**Gb3 18:1;O2/16:0**

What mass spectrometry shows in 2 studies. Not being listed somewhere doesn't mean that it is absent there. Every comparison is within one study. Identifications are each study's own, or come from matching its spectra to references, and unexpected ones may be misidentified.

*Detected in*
- HEK293 cells (Homo sapiens); 1 study
- iPSC-derived microglia (Homo sapiens); 1 study
- brain (Mus musculus); 1 study